## CMYA5 – Cardiomyopathy-associated protein 5, Homo sapiens

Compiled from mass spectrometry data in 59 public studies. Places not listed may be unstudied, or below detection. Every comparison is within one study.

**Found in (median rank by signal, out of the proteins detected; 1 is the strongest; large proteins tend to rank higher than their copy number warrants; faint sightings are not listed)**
• inner limiting membrane; #91 of 670 (1 study)
• epiretinal membrane; #160 of 1200 (1 study)
• right atrium; #370 of 5200 (2 studies, 170 to 570)
• left atrium; #660 of 5300 (1 study)
• type 2 skeletal muscle fibers; #410 of 1900 (1 study)
• heart left ventricle; #570 of 3100 (5 studies, 190 to 970)
• type 1 skeletal muscle fibers; #480 of 1900 (1 study)
• left ventricle; #900 of 5000 (5 studies, 440 to 1600)
• soleus muscle; #950 of 4700 (2 studies, 660 to 1300)
• right atrial appendage; #910 of 3900 (1 study)
• skeletal muscle fibers; #710 of 2200 (7 studies, 320 to 940)
• ovarian tumor; #1500 of 8900 (1 study)
• skeletal muscle; #730 of 2000 (14 studies, middle half 420 to 1000)
• interventricular septum; #1400 of 5400 (1 study)
• left ventricle myocardium; #1100 of 2700 (1 study)
• muscle-tendon tissue; #1100 of 3000 (1 study)
• left atrial appendage; #1000 of 2200 (1 study)
• SKOV3-IP1 cells; #2100 of 6300 (1 study)
• right ventricle myocardium; #1400 of 2600 (1 study)
• umbilical vein endothelial cells; #2100 of 5600 (2 studies, 1700 to 2400)
• heart; #2100 of 4300 (2 studies, 1900 to 2400)
• myocardium; #1900 of 2800 (1 study)
• SK-OV-3 cells; #2700 of 4800 (1 study)
• colorectal tumor; #4100 of 10000 (1 study)
• SW480 cells; #3900 of 7900 (1 study)
• U2OS cells; #3900 of 7100 (2 studies, 2700 to 5100)
• lentoid bodies; #4500 of 8700 (1 study)
• SW620 cells; #4300 of 7900 (1 study)

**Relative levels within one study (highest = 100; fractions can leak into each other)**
• CAL-33 cells 100, HEK293T cells 55, Jurkat cells 52, SK-N-AS cells 32

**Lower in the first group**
• adrenal gland tissue from children; adrenocortical tumour vs normal adrenal tissue: 2.7x (n=32)
• human iPSC-derived cardiomyocytes; day 60 vs day 5 of maturation, wild type: 2.9x (n=3)
• human SW620 colorectal adenocarcinoma cells vs human SW480 colorectal adenocarcinoma cells; SW620 vs SW480 cells: 1.3x (n=3)

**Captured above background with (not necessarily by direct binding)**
• immunoprecipitates from human induced pluripotent stem cells; anti-G9a pull-down vs control IgG pull-down: quantified only in G9a IP (n=3, technical repeats)
• anti-TBC1D4 immunoprecipitates from human skeletal muscle; anti-TBC1D4 pull-down (insulin-stimulated) vs control IgG: quantified only in Insulin (n=4)

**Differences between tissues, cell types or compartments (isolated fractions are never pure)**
• Homo sapiens iPSC-derived cortical neurons; neurites vs somata, wild-type ZNF804A: 2.3x higher (n=5)
• Homo sapiens skeletal muscle fibers; fast-twitch vs slow-twitch fibers, before training: 1.6x higher (n=5)

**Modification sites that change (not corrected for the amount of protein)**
• S1202 phosphorylation (Q8N3K9): human SW837 colorectal cancer cells; MRTX1257 (72 h) vs DMSO: 1.6x higher (n=4)
• S2377 phosphorylation (Q8N3K9): left ventricle myocardium of adult humans; advanced heart failure vs non-failing control: 1.9x lower (n=8)
• S2479 phosphorylation (Q8N3K9): left ventricle myocardium of adult humans; advanced heart failure vs non-failing control: 1.9x lower (n=8)
• S2579 phosphorylation (Q8N3K9): left ventricle myocardium of adult humans; advanced heart failure vs non-failing control: 1.5x higher (n=8)